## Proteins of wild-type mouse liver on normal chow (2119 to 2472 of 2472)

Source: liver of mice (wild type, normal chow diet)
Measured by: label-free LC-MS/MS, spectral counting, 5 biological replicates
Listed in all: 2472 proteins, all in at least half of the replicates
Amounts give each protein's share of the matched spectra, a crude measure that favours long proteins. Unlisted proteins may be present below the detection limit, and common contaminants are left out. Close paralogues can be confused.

| rank | gene | description | share (ppm) | found in |
| --- | --- | --- | --- | --- |
| 2119 | Pld4 | 5'-3' exonuclease PLD4 | 38 | 4/5 |
| 2120 | Cnp | 2',3'-cyclic-nucleotide 3'-phosphodiesterase | 38 | 4/5 |
| 2121 | Clec4f | C-type lectin domain family 4 member F | 38 | 4/5 |
| 2122 | Mbl2 | Mannose-binding protein C | 38 | 4/5 |
| 2123 | Rab3gap1 | Rab3 GTPase-activating protein catalytic subunit | 38 | 4/5 |
| 2124 | Mmaa | Methylmalonic aciduria type A homolog, mitochondrial | 38 | 4/5 |
| 2125 | Clptm1l | Lipid scramblase CLPTM1L | 37 | 5/5 |
| 2126 | Cab39l | Calcium-binding protein 39-like | 37 | 5/5 |
| 2127 | Add1 | Alpha-adducin | 37 | 5/5 |
| 2128 | F12 | Coagulation factor XII | 37 | 5/5 |
| 2129 | Mrps24 | Small ribosomal subunit protein uS3m | 37 | 5/5 |
| 2130 | Micos13 | MICOS complex subunit MIC13 | 37 | 4/5 |
| 2131 | Scamp1 | Secretory carrier-associated membrane protein 1 | 37 | 5/5 |
| 2132 | Ythdf1 | YTH domain-containing family protein 1 | 37 | 5/5 |
| 2133 | Rpl28 | Large ribosomal subunit protein eL28 | 37 | 5/5 |
| 2134 | Eif2b2 | Translation initiation factor eIF2B subunit beta | 37 | 5/5 |
| 2135 | Gnl1 | Guanine nucleotide-binding protein-like 1 | 37 | 4/5 |
| 2136 | Eif2d | Eukaryotic translation initiation factor 2D | 37 | 3/5 |
| 2137 | Daglb | Diacylglycerol lipase-beta | 37 | 3/5 |
| 2138 | Rhot1 | Mitochondrial Rho GTPase 1 | 37 | 3/5 |
| 2139 | Mrrf | Ribosome-recycling factor, mitochondrial | 37 | 5/5 |
| 2140 | Dpp9 | Dipeptidyl peptidase 9 | 37 | 5/5 |
| 2141 | Anp32b | Acidic leucine-rich nuclear phosphoprotein 32 family member B | 37 | 5/5 |
| 2142 | Rbbp7 | Histone-binding protein RBBP7 | 37 | 5/5 |
| 2143 | Xpnpep1 | Xaa-Pro aminopeptidase 1 | 37 | 5/5 |
| 2144 | Fbxo22 | F-box only protein 22 | 37 | 5/5 |
| 2145 | Snx12 | Sorting nexin-12 | 37 | 5/5 |
| 2146 | Ddrgk1 | DDRGK domain-containing protein 1 | 37 | 4/5 |
| 2147 | Alg2 | Alpha-1,3/1,6-mannosyltransferase ALG2 | 37 | 5/5 |
| 2148 | Akap1 | A-kinase anchor protein 1, mitochondrial | 37 | 4/5 |
| 2149 | Lamp1 | Lysosome-associated membrane glycoprotein 1 | 37 | 4/5 |
| 2150 | Dhx29 | ATP-dependent RNA helicase DHX29 | 37 | 5/5 |
| 2151 | Anp32e | Acidic leucine-rich nuclear phosphoprotein 32 family member E | 37 | 4/5 |
| 2152 | Ctsa | Lysosomal protective protein | 37 | 5/5 |
| 2153 | Mrps27 | Small ribosomal subunit protein mS27 | 37 | 5/5 |
| 2154 | Nudcd1 | NudC domain-containing protein 1 | 37 | 5/5 |
| 2155 | Zfyve1 | Zinc finger FYVE domain-containing protein 1 | 37 | 4/5 |
| 2156 | Dsg2 | Desmoglein-2 | 37 | 5/5 |
| 2157 | S100a9 | Protein S100-A9 | 37 | 4/5 |
| 2158 | Selenoo | Protein adenylyltransferase SelO, mitochondrial | 37 | 4/5 |
| 2159 | Inpp1 | Inositol polyphosphate 1-phosphatase | 37 | 3/5 |
| 2160 | Itgb1 | Integrin beta-1 | 37 | 4/5 |
| 2161 | Pnkp | Bifunctional polynucleotide phosphatase/kinase | 37 | 5/5 |
| 2162 | Hexa | Beta-hexosaminidase subunit alpha | 37 | 5/5 |
| 2163 | Mpc1 | Mitochondrial pyruvate carrier 1 | 37 | 3/5 |
| 2164 | Elac2 | Zinc phosphodiesterase ELAC protein 2 | 37 | 3/5 |
| 2165 | Guk1 | Guanylate kinase | 36 | 4/5 |
| 2166 | Galns | N-acetylgalactosamine-6-sulfatase | 36 | 4/5 |
| 2167 | Ckap5 | Cytoskeleton-associated protein 5 | 36 | 4/5 |
| 2168 | RUS1_MOUSE | RUS1 family protein C16orf58 homolog | 36 | 4/5 |
| 2169 | Nisch | Nischarin | 36 | 3/5 |
| 2170 | Bccip | BRCA2 and CDKN1A-interacting protein | 36 | 3/5 |
| 2171 | Pxn | Paxillin | 36 | 4/5 |
| 2172 | Acmsd | 2-amino-3-carboxymuconate-6-semialdehyde decarboxylase | 36 | 4/5 |
| 2173 | Mrps25 | Small ribosomal subunit protein mS25 | 36 | 4/5 |
| 2174 | Ptgr1 | Prostaglandin reductase 1 | 36 | 4/5 |
| 2175 | Etnk2 | Ethanolamine kinase 2 | 36 | 3/5 |
| 2176 | Nlrx1 | NLR family member X1 | 36 | 3/5 |
| 2177 | Ighm | Immunoglobulin heavy constant mu | 36 | 3/5 |
| 2178 | Uba6 | Ubiquitin-like modifier-activating enzyme 6 | 36 | 3/5 |
| 2179 | Vamp8 | Vesicle-associated membrane protein 8 | 31 | 3/5 |
| 2180 | Prpf31 | U4/U6 small nuclear ribonucleoprotein Prp31 | 31 | 3/5 |
| 2181 | Lgals3 | Galectin-3 | 31 | 4/5 |
| 2182 | Vps4a | Vacuolar protein sorting-associated protein 4A | 31 | 4/5 |
| 2183 | Washc5 | WASH complex subunit 5 | 31 | 5/5 |
| 2184 | Lmf1 | Lipase maturation factor 1 | 31 | 4/5 |
| 2185 | Guf1 | Translation factor Guf1, mitochondrial | 31 | 5/5 |
| 2186 | Numa1 | Nuclear mitotic apparatus protein 1 | 31 | 5/5 |
| 2187 | Cyp39a1 | 24-hydroxycholesterol 7-alpha-hydroxylase | 31 | 5/5 |
| 2188 | Derl1 | Derlin-1 | 31 | 4/5 |
| 2189 | Atg5 | Autophagy protein 5 | 31 | 5/5 |
| 2190 | Acp1 | Low molecular weight phosphotyrosine protein phosphatase | 31 | 4/5 |
| 2191 | Pdk1 | [Pyruvate dehydrogenase (acetyl-transferring)] kinase isozyme 1, mitochondrial | 31 | 4/5 |
| 2192 | Xpo5 | Exportin-5 | 31 | 4/5 |
| 2193 | Htatsf1 | 17S U2 SnRNP complex component HTATSF1 | 30 | 3/5 |
| 2194 | St13 | Hsc70-interacting protein | 30 | 5/5 |
| 2195 | Clic1 | Chloride intracellular channel protein 1 | 30 | 4/5 |
| 2196 | Slc1a2 | Excitatory amino acid transporter 2 | 30 | 4/5 |
| 2197 | Nmral1 | NmrA-like family domain-containing protein 1 | 30 | 5/5 |
| 2198 | Nnmt | Nicotinamide N-methyltransferase | 30 | 4/5 |
| 2199 | Acy1 | Aminoacylase-1 | 30 | 5/5 |
| 2200 | Ilf2 | Interleukin enhancer-binding factor 2 | 30 | 5/5 |
| 2201 | Itpr2 | Inositol 1,4,5-trisphosphate-gated calcium channel ITPR2 | 30 | 4/5 |
| 2202 | Dtd1 | D-aminoacyl-tRNA deacylase 1 | 30 | 4/5 |
| 2203 | Q9CYS6 | Uncharacterized protein C2orf72 homolog | 30 | 5/5 |
| 2204 | Fam210a | Protein FAM210A | 30 | 5/5 |
| 2205 | Azgp1 | Zinc-alpha-2-glycoprotein | 30 | 4/5 |
| 2206 | Rpl31 | Large ribosomal subunit protein eL31 | 30 | 5/5 |
| 2207 | Ccdc25 | Coiled-coil domain-containing protein 25 | 30 | 5/5 |
| 2208 | Fuom | Fucose mutarotase | 30 | 3/5 |
| 2209 | Mtco1 | Cytochrome c oxidase subunit 1 | 30 | 5/5 |
| 2210 | Eef1e1 | Eukaryotic translation elongation factor 1 epsilon-1 | 30 | 5/5 |
| 2211 | Arhgef10l/Arhgef10 | Rho guanine nucleotide exchange factor 10-like protein | 30 | 5/5 |
| 2212 | Herpud1 | Homocysteine-responsive endoplasmic reticulum-resident ubiquitin-like domain member 1 protein | 30 | 5/5 |
| 2213 | Itga5 | Integrin alpha-5 | 30 | 3/5 |
| 2214 | Cyp7a1 | Cytochrome P450 7A1 | 30 | 3/5 |
| 2215 | Fnta | Protein farnesyltransferase/geranylgeranyltransferase type-1 subunit alpha | 30 | 3/5 |
| 2216 | Prpsap2 | Phosphoribosyl pyrophosphate synthase-associated protein 2 | 30 | 3/5 |
| 2217 | Lias | Lipoyl synthase, mitochondrial | 30 | 4/5 |
| 2218 | Kcmf1 | E3 ubiquitin-protein ligase KCMF1 | 30 | 4/5 |
| 2219 | Mtrex | Exosome RNA helicase MTR4 | 30 | 4/5 |
| 2220 | Lgals1 | Galectin-1 | 30 | 4/5 |
| 2221 | Acin1 | Apoptotic chromatin condensation inducer in the nucleus | 30 | 3/5 |
| 2222 | Cdkn1b | Cyclin-dependent kinase inhibitor 1B | 30 | 3/5 |
| 2223 | Pex11g | Peroxisomal membrane protein 11C | 30 | 5/5 |
| 2224 | Uros | Uroporphyrinogen-III synthase | 30 | 4/5 |
| 2225 | Ank1 | Ankyrin-1 | 30 | 4/5 |
| 2226 | Bub3 | Mitotic checkpoint protein BUB3 | 30 | 5/5 |
| 2227 | Fyco1 | FYVE and coiled-coil domain-containing protein 1 | 30 | 4/5 |
| 2228 | Dhcr7 | 7-dehydrocholesterol reductase | 30 | 5/5 |
| 2229 | Hectd1 | E3 ubiquitin-protein ligase HECTD1 | 30 | 5/5 |
| 2230 | C2cd2l | Phospholipid transfer protein C2CD2L | 30 | 5/5 |
| 2231 | Ranbp3 | Ran-binding protein 3 | 30 | 4/5 |
| 2232 | Thop1 | Thimet oligopeptidase | 30 | 5/5 |
| 2233 | Ipo11 | Importin-11 | 30 | 3/5 |
| 2234 | Sart3 | Spliceosome associated factor 3, U4/U6 recycling protein | 30 | 4/5 |
| 2235 | Slc25a21 | Mitochondrial 2-oxodicarboxylate carrier | 30 | 4/5 |
| 2236 | Tm9sf2 | Transmembrane 9 superfamily member 2 | 30 | 4/5 |
| 2237 | Ndufaf7 | Protein arginine methyltransferase NDUFAF7, mitochondrial | 30 | 4/5 |
| 2238 | Cotl1 | Coactosin-like protein | 30 | 4/5 |
| 2239 | Ndufaf1 | Complex I intermediate-associated protein 30, mitochondrial | 30 | 5/5 |
| 2240 | Fkbp5 | Peptidyl-prolyl cis-trans isomerase FKBP5 | 30 | 5/5 |
| 2241 | Actr1a | Alpha-centractin | 30 | 4/5 |
| 2242 | Rab5b | Ras-related protein Rab-5B | 30 | 5/5 |
| 2243 | Ccar1 | Cell division cycle and apoptosis regulator protein 1 | 30 | 5/5 |
| 2244 | Dync1li2 | Cytoplasmic dynein 1 light intermediate chain 2 | 30 | 4/5 |
| 2245 | Ctsz | Cathepsin Z | 30 | 5/5 |
| 2246 | Ube3c | Ubiquitin-protein ligase E3C | 30 | 5/5 |
| 2247 | Mrpl3 | Large ribosomal subunit protein uL3m | 30 | 4/5 |
| 2248 | Klc4 | Kinesin light chain 4 | 30 | 4/5 |
| 2249 | Septin4 | Septin-4 | 30 | 4/5 |
| 2250 | Dcaf8 | DDB1- and CUL4-associated factor 8 | 30 | 4/5 |
| 2251 | Sart1 | U4/U6.U5 tri-snRNP-associated protein 1 | 30 | 4/5 |
| 2252 | Ube2z | Ubiquitin-conjugating enzyme E2 Z | 30 | 4/5 |
| 2253 | Uba3 | NEDD8-activating enzyme E1 catalytic subunit | 30 | 4/5 |
| 2254 | Vav2 | Guanine nucleotide exchange factor VAV2 | 30 | 5/5 |
| 2255 | Them4 | Acyl-coenzyme A thioesterase THEM4 | 30 | 4/5 |
| 2256 | Creld1 | Protein disulfide isomerase Creld1 | 30 | 4/5 |
| 2257 | Fam160b1 | Protein FAM160B1 | 30 | 5/5 |
| 2258 | Cnn3 | Calponin-3 | 30 | 4/5 |
| 2259 | Stx12 | Syntaxin-12 | 30 | 4/5 |
| 2260 | Ppp1r12a | Protein phosphatase 1 regulatory subunit 12A | 30 | 4/5 |
| 2261 | Hpn | Serine protease hepsin | 29 | 3/5 |
| 2262 | Hspb1 | Heat shock protein beta-1 | 29 | 3/5 |
| 2263 | Pgm5 | Phosphoglucomutase-like protein 5 | 29 | 3/5 |
| 2264 | Arih1 | E3 ubiquitin-protein ligase ARIH1 | 29 | 3/5 |
| 2265 | Hmgn5 | High mobility group nucleosome-binding domain-containing protein 5 | 29 | 3/5 |
| 2266 | Pxmp4 | Peroxisomal membrane protein 4 | 29 | 3/5 |
| 2267 | Aip | AH receptor-interacting protein | 29 | 4/5 |
| 2268 | Col18a1 | Collagen alpha-1(XVIII) chain | 29 | 4/5 |
| 2269 | Q8WUR0 | Protein C19orf12 homolog | 29 | 4/5 |
| 2270 | Emc7 | Endoplasmic reticulum membrane protein complex subunit 7 | 29 | 4/5 |
| 2271 | Cybc1 | Cytochrome b-245 chaperone 1 | 29 | 3/5 |
| 2272 | Hsd17b6 | 17-beta-hydroxysteroid dehydrogenase type 6 | 29 | 3/5 |
| 2273 | Abcf2 | ATP-binding cassette sub-family F member 2 | 29 | 3/5 |
| 2274 | Tollip | Toll-interacting protein | 29 | 3/5 |
| 2275 | Rab3gap2 | Rab3 GTPase-activating protein non-catalytic subunit | 29 | 4/5 |
| 2276 | Parp12 | Protein mono-ADP-ribosyltransferase PARP12 | 29 | 3/5 |
| 2277 | Nedd4 | E3 ubiquitin-protein ligase NEDD4 | 29 | 3/5 |
| 2278 | Col4a3bp | Collagen type IV alpha-3-binding protein | 29 | 3/5 |
| 2279 | Pi4ka | Phosphatidylinositol 4-kinase alpha | 29 | 3/5 |
| 2280 | Myo1e | Unconventional myosin-Ie | 23 | 3/5 |
| 2281 | Osbpl11 | Oxysterol-binding protein-related protein 11 | 23 | 3/5 |
| 2282 | Ipo8 | Importin-8 | 23 | 3/5 |
| 2283 | Trappc3 | Trafficking protein particle complex subunit 3 | 23 | 3/5 |
| 2284 | Stk16 | Serine/threonine-protein kinase 16 | 23 | 3/5 |
| 2285 | Lyn | Tyrosine-protein kinase Lyn | 23 | 3/5 |
| 2286 | Ppp6r3 | Serine/threonine-protein phosphatase 6 regulatory subunit 3 | 23 | 5/5 |
| 2287 | Fam98b | Protein FAM98B | 23 | 5/5 |
| 2288 | Mapk3 | Mitogen-activated protein kinase 3 | 23 | 5/5 |
| 2289 | Fn3krp | Ketosamine-3-kinase | 23 | 5/5 |
| 2290 | Htt | Huntingtin | 23 | 5/5 |
| 2291 | Mrps35 | Small ribosomal subunit protein mS35 | 23 | 5/5 |
| 2292 | Pigs | GPI-anchor transamidase component PIGS | 23 | 5/5 |
| 2293 | Apip | Methylthioribulose-1-phosphate dehydratase | 23 | 5/5 |
| 2294 | Csnk2a2 | Casein kinase II subunit alpha' | 23 | 5/5 |
| 2295 | Selenot | Thioredoxin reductase-like selenoprotein T | 23 | 5/5 |
| 2296 | Lin7a/Lin7c | Protein lin-7 homolog A | 23 | 5/5 |
| 2297 | Bcas3 | BCAS3 microtubule associated cell migration factor | 23 | 4/5 |
| 2298 | Helz2 | 3'-5' exoribonuclease HELZ2 | 23 | 5/5 |
| 2299 | Myl1 | Myosin light chain 1/3, skeletal muscle isoform | 23 | 4/5 |
| 2300 | Cars2 | Probable cysteine--tRNA ligase, mitochondrial | 23 | 4/5 |
| 2301 | Bet1 | BET1 homolog | 23 | 5/5 |
| 2302 | Atxn10 | Ataxin-10 | 23 | 5/5 |
| 2303 | Dcakd | Dephospho-CoA kinase domain-containing protein | 23 | 4/5 |
| 2304 | Cda | Cytidine deaminase | 23 | 4/5 |
| 2305 | Cops8 | COP9 signalosome complex subunit 8 | 23 | 4/5 |
| 2306 | P2rx4 | P2X purinoceptor 4 | 23 | 4/5 |
| 2307 | C8g | Complement component C8 gamma chain | 23 | 3/5 |
| 2308 | Lum | Lumican | 23 | 3/5 |
| 2309 | Col1a1 | Collagen alpha-1(I) chain | 23 | 3/5 |
| 2310 | Rras | Ras-related protein R-Ras | 23 | 3/5 |
| 2311 | Atxn2l | Ataxin-2-like protein | 23 | 3/5 |
| 2312 | Chid1 | Chitinase domain-containing protein 1 | 23 | 3/5 |
| 2313 | Srd5a1 | 3-oxo-5-alpha-steroid 4-dehydrogenase 1 | 23 | 3/5 |
| 2314 | Supt16h | FACT complex subunit SPT16 | 22 | 3/5 |
| 2315 | Dhrs7b | Dehydrogenase/reductase SDR family member 7B | 22 | 5/5 |
| 2316 | Elob | Elongin-B | 22 | 5/5 |
| 2317 | Stx16 | Syntaxin-16 | 22 | 5/5 |
| 2318 | Usp7 | Ubiquitin carboxyl-terminal hydrolase 7 | 22 | 4/5 |
| 2319 | Sars2 | Serine--tRNA ligase, mitochondrial | 22 | 5/5 |
| 2320 | Ube3a | Ubiquitin-protein ligase E3A | 22 | 5/5 |
| 2321 | Acot3 | Acyl-coenzyme A thioesterase 3 | 22 | 5/5 |
| 2322 | Smap | Small acidic protein | 22 | 5/5 |
| 2323 | Psmd9 | 26S proteasome non-ATPase regulatory subunit 9 | 22 | 3/5 |
| 2324 | Akt2 | RAC-beta serine/threonine-protein kinase | 22 | 3/5 |
| 2325 | Mvk | Mevalonate kinase | 22 | 3/5 |
| 2326 | Gtpbp1 | GTP-binding protein 1 | 22 | 4/5 |
| 2327 | Lrrfip2 | Leucine-rich repeat flightless-interacting protein 2 | 22 | 4/5 |
| 2328 | Snw1 | SNW domain-containing protein 1 | 22 | 4/5 |
| 2329 | Polr2b | DNA-directed RNA polymerase II subunit RPB2 | 22 | 4/5 |
| 2330 | Mob1a | MOB kinase activator 1A | 22 | 4/5 |
| 2331 | Nt5c3a | Cytosolic 5'-nucleotidase 3A | 22 | 4/5 |
| 2332 | Tbc1d17 | TBC1 domain family member 17 | 22 | 4/5 |
| 2333 | Fitm2 | Acyl-coenzyme A diphosphatase FITM2 | 22 | 4/5 |
| 2334 | Brap | BRCA1-associated protein | 22 | 4/5 |
| 2335 | Itgb2 | Integrin beta-2 | 22 | 3/5 |
| 2336 | Psmb10 | Proteasome subunit beta type-10 | 22 | 3/5 |
| 2337 | Gpat4 | Glycerol-3-phosphate acyltransferase 4 | 22 | 3/5 |
| 2338 | Dnajb4 | DnaJ homolog subfamily B member 4 | 22 | 3/5 |
| 2339 | Eif3k | Eukaryotic translation initiation factor 3 subunit K | 22 | 5/5 |
| 2340 | Emc8 | ER membrane protein complex subunit 8 | 22 | 5/5 |
| 2341 | Xpnpep3 | Xaa-Pro aminopeptidase 3 | 22 | 5/5 |
| 2342 | Gopc | Golgi-associated PDZ and coiled-coil motif-containing protein | 22 | 5/5 |
| 2343 | Phactr4 | Phosphatase and actin regulator 4 | 22 | 4/5 |
| 2344 | Ganc | Neutral alpha-glucosidase C | 22 | 4/5 |
| 2345 | Mapk1 | Mitogen-activated protein kinase 1 | 22 | 4/5 |
| 2346 | Mrpl14 | Large ribosomal subunit protein uL14m | 22 | 5/5 |
| 2347 | Eif2ak2 | Interferon-induced, double-stranded RNA-activated protein kinase | 22 | 4/5 |
| 2348 | Trnt1 | CCA tRNA nucleotidyltransferase 1, mitochondrial | 22 | 4/5 |
| 2349 | Gpr180 | Integral membrane protein GPR180 | 22 | 5/5 |
| 2350 | Rps23 | Small ribosomal subunit protein uS12 | 22 | 5/5 |
| 2351 | Hp1bp3 | Heterochromatin protein 1-binding protein 3 | 22 | 4/5 |
| 2352 | S100a10 | Protein S100-A10 | 22 | 5/5 |
| 2353 | Slc26a1 | Sulfate anion transporter 1 | 22 | 5/5 |
| 2354 | Cul4b | Cullin-4B | 22 | 5/5 |
| 2355 | Tom1 | Target of Myb1 membrane trafficking protein | 22 | 5/5 |
| 2356 | Baiap2l1 | BAR/IMD domain-containing adapter protein 2-like 1 | 22 | 3/5 |
| 2357 | Hpcal1 | Hippocalcin-like protein 1 | 22 | 4/5 |
| 2358 | Bud31 | Protein BUD31 homolog | 22 | 4/5 |
| 2359 | Exoc1 | Exocyst complex component 1 | 22 | 4/5 |
| 2360 | Tmem14c | Transmembrane protein 14C | 22 | 4/5 |
| 2361 | Ubqln2 | Ubiquilin-2 | 22 | 4/5 |
| 2362 | Ghitm | Growth hormone-inducible transmembrane protein | 22 | 4/5 |
| 2363 | Cnpy3 | Protein canopy homolog 3 | 22 | 4/5 |
| 2364 | Hbs1l | HBS1-like protein | 22 | 4/5 |
| 2365 | Paip1 | Polyadenylate-binding protein-interacting protein 1 | 22 | 4/5 |
| 2366 | Clip1 | CAP-Gly domain-containing linker protein 1 | 22 | 4/5 |
| 2367 | Snx9 | Sorting nexin-9 | 22 | 4/5 |
| 2368 | Rpl32 | Large ribosomal subunit protein eL32 | 22 | 4/5 |
| 2369 | Osbpl8 | Oxysterol-binding protein-related protein 8 | 22 | 3/5 |
| 2370 | Hnrnpul1 | Heterogeneous nuclear ribonucleoprotein U-like protein 1 | 22 | 3/5 |
| 2371 | Fmo2 | Dimethylaniline monooxygenase [N-oxide-forming] 2 | 22 | 3/5 |
| 2372 | Slc29a1 | Equilibrative nucleoside transporter 1 | 22 | 3/5 |
| 2373 | Coro7 | Coronin-7 | 22 | 3/5 |
| 2374 | Rpl11 | Large ribosomal subunit protein uL5 | 22 | 3/5 |
| 2375 | Mospd2 | Motile sperm domain-containing protein 2 | 22 | 3/5 |
| 2376 | Mthfs | 5-formyltetrahydrofolate cyclo-ligase | 22 | 3/5 |
| 2377 | Qsox1 | Sulfhydryl oxidase 1 | 22 | 3/5 |
| 2378 | Smpd2 | Sphingomyelin phosphodiesterase 2 | 22 | 4/5 |
| 2379 | Polr2h | DNA-directed RNA polymerases I, II, and III subunit RPABC3 | 22 | 4/5 |
| 2380 | Dnph1 | 5-hydroxymethyl-dUMP N-hydrolase | 22 | 3/5 |
| 2381 | Grsf1 | G-rich sequence factor 1 | 22 | 3/5 |
| 2382 | Elp3 | Elongator complex protein 3 | 22 | 3/5 |
| 2383 | Srp19 | Signal recognition particle 19 kDa protein | 22 | 3/5 |
| 2384 | Aup1 | Lipid droplet-regulating VLDL assembly factor AUP1 | 22 | 3/5 |
| 2385 | Rpa1 | Replication protein A 70 kDa DNA-binding subunit | 22 | 3/5 |
| 2386 | Psmg4 | Proteasome assembly chaperone 4 | 22 | 3/5 |
| 2387 | Ascc3 | Activating signal cointegrator 1 complex subunit 3 | 22 | 3/5 |
| 2388 | Tmem53 | Transmembrane protein 53 | 22 | 3/5 |
| 2389 | Arfgef1 | Brefeldin A-inhibited guanine nucleotide-exchange protein 1 | 22 | 3/5 |
| 2390 | Thrsp | Thyroid hormone-inducible hepatic protein | 22 | 3/5 |
| 2391 | Nub1 | NEDD8 ultimate buster 1 | 22 | 3/5 |
| 2392 | Exoc2 | Exocyst complex component 2 | 22 | 3/5 |
| 2393 | Hnmt | Histamine N-methyltransferase | 16 | 3/5 |
| 2394 | Acot7 | Cytosolic acyl coenzyme A thioester hydrolase | 16 | 3/5 |
| 2395 | Pctp | Phosphatidylcholine transfer protein | 16 | 3/5 |
| 2396 | Ranbp10 | Ran-binding protein 10 | 15 | 3/5 |
| 2397 | Smc3 | Structural maintenance of chromosomes protein 3 | 15 | 3/5 |
| 2398 | U2surp | U2 snRNP-associated SURP motif-containing protein | 15 | 3/5 |
| 2399 | Nae1 | NEDD8-activating enzyme E1 regulatory subunit | 15 | 3/5 |
| 2400 | Hdac2 | Histone deacetylase 2 | 15 | 3/5 |
| 2401 | Ssr3 | Translocon-associated protein subunit gamma | 15 | 3/5 |
| 2402 | Kpna3 | Importin subunit alpha-4 | 15 | 3/5 |
| 2403 | Ighg1 | Ig gamma-1 chain C region, membrane-bound form | 15 | 3/5 |
| 2404 | Shc1/Shc3 | SHC-transforming protein 1 | 15 | 3/5 |
| 2405 | Nfia | Nuclear factor 1 A-type | 15 | 3/5 |
| 2406 | Atp6v0d1 | V-type proton ATPase subunit d 1 | 15 | 3/5 |
| 2407 | Adpgk | ADP-dependent glucokinase | 15 | 3/5 |
| 2408 | Bid | BH3-interacting domain death agonist | 15 | 3/5 |
| 2409 | Txndc12 | Thioredoxin domain-containing protein 12 | 15 | 3/5 |
| 2410 | Cdh2 | Cadherin-2 | 15 | 3/5 |
| 2411 | Ppp1r21 | Protein phosphatase 1 regulatory subunit 21 | 15 | 3/5 |
| 2412 | Larp4 | La-related protein 4 | 15 | 3/5 |
| 2413 | Gripap1 | GRIP1-associated protein 1 | 15 | 3/5 |
| 2414 | Steap3 | Metalloreductase STEAP3 | 15 | 3/5 |
| 2415 | Cbwd1 | COBW domain-containing protein 1 | 15 | 3/5 |
| 2416 | Hectd3 | E3 ubiquitin-protein ligase HECTD3 | 15 | 3/5 |
| 2417 | Kif13a | Kinesin-like protein KIF13A | 15 | 3/5 |
| 2418 | Cygb | Cytoglobin | 15 | 3/5 |
| 2419 | Itih3 | Inter-alpha-trypsin inhibitor heavy chain H3 | 15 | 3/5 |
| 2420 | Ptprf | Receptor-type tyrosine-protein phosphatase F | 15 | 3/5 |
| 2421 | Pygm | Glycogen phosphorylase, muscle form | 15 | 3/5 |
| 2422 | Zzef1 | Zinc finger ZZ-type and EF-hand domain-containing protein 1 | 15 | 3/5 |
| 2423 | Ndrg1 | Protein NDRG1 | 15 | 3/5 |
| 2424 | Gapvd1 | GTPase-activating protein and VPS9 domain-containing protein 1 | 15 | 3/5 |
| 2425 | Rnps1 | RNA-binding protein with serine-rich domain 1 | 15 | 3/5 |
| 2426 | Cyp2b9/Cyp2b19 | Cytochrome P450 2B9 | 15 | 3/5 |
| 2427 | Fam98a | Protein FAM98A | 15 | 3/5 |
| 2428 | Itm2b | Integral membrane protein 2B | 15 | 3/5 |
| 2429 | Uchl3 | Ubiquitin carboxyl-terminal hydrolase isozyme L3 | 15 | 3/5 |
| 2430 | Golim4 | Golgi integral membrane protein 4 | 15 | 3/5 |
| 2431 | Tysnd1 | Peroxisomal leader peptide-processing protease | 15 | 3/5 |
| 2432 | Clcc1 | Chloride channel CLIC-like protein 1 | 15 | 3/5 |
| 2433 | Slc27a4 | Long-chain fatty acid transport protein 4 | 15 | 3/5 |
| 2434 | Ipo4 | Importin-4 | 15 | 3/5 |
| 2435 | Shtn1 | Shootin-1 | 15 | 3/5 |
| 2436 | Col14a1 | Collagen alpha-1(XIV) chain | 15 | 3/5 |
| 2437 | Ccdc51 | Coiled-coil domain-containing protein 51 | 15 | 3/5 |
| 2438 | Slmap | Sarcolemmal membrane-associated protein | 15 | 3/5 |
| 2439 | Serpina3n | Serine protease inhibitor A3N | 15 | 3/5 |
| 2440 | Rhoa | Transforming protein RhoA | 15 | 3/5 |
| 2441 | Arhgef7 | Rho guanine nucleotide exchange factor 7 | 15 | 3/5 |
| 2442 | Pex19 | Peroxisomal biogenesis factor 19 | 15 | 3/5 |
| 2443 | Ythdf3 | YTH domain-containing family protein 3 | 15 | 3/5 |
| 2444 | Bpgm | Bisphosphoglycerate mutase | 15 | 3/5 |
| 2445 | Mrps5 | Small ribosomal subunit protein uS5m | 15 | 3/5 |
| 2446 | Rab43 | Ras-related protein Rab-43 | 15 | 3/5 |
| 2447 | Serpina10 | Protein Z-dependent protease inhibitor | 15 | 3/5 |
| 2448 | Slc44a1 | Choline transporter-like protein 1 | 15 | 3/5 |
| 2449 | Prorsd1 | Prolyl-tRNA synthetase associated domain-containing protein 1 | 15 | 3/5 |
| 2450 | Elmo3 | Engulfment and cell motility protein 3 | 15 | 3/5 |
| 2451 | Ncbp1 | Nuclear cap-binding protein subunit 1 | 15 | 3/5 |
| 2452 | Mtm1 | Myotubularin | 15 | 3/5 |
| 2453 | Mgat1 | Alpha-1,3-mannosyl-glycoprotein 2-beta-N-acetylglucosaminyltransferase | 15 | 3/5 |
| 2454 | Amy1 | Alpha-amylase 1 | 15 | 3/5 |
| 2455 | Atpaf1 | ATP synthase mitochondrial F1 complex assembly factor 1 | 15 | 3/5 |
| 2456 | Pakap | PALM2-AKAP2 fusion protein | 15 | 3/5 |
| 2457 | Exoc3 | Exocyst complex component 3 | 15 | 3/5 |
| 2458 | Cd36 | Platelet glycoprotein 4 | 15 | 3/5 |
| 2459 | Calm1/Calm2/Calm3 | Calmodulin-1 | 15 | 3/5 |
| 2460 | Fam114a2 | Protein FAM114A2 | 15 | 3/5 |
| 2461 | Sri | Sorcin | 15 | 3/5 |
| 2462 | Araf/Raf1 | Serine/threonine-protein kinase A-Raf | 15 | 3/5 |
| 2463 | Cog4 | Conserved oligomeric Golgi complex subunit 4 | 15 | 3/5 |
| 2464 | Aifm2 | Apoptosis-inducing factor 2 | 15 | 3/5 |
| 2465 | Znf622 | Cytoplasmic 60S subunit biogenesis factor ZNF622 | 15 | 3/5 |
| 2466 | Sec61b | Protein transport protein Sec61 subunit beta | 15 | 3/5 |
| 2467 | Sae1 | SUMO-activating enzyme subunit 1 | 15 | 3/5 |
| 2468 | Metap1 | Methionine aminopeptidase 1 | 15 | 3/5 |
| 2469 | Nxf1 | Nuclear RNA export factor 1 | 15 | 3/5 |
| 2470 | Rps28 | Small ribosomal subunit protein eS28 | 15 | 3/5 |
| 2471 | Arl6ip5 | PRA1 family protein 3 | 15 | 3/5 |
| 2472 | Sil1 | Nucleotide exchange factor SIL1 | 15 | 3/5 |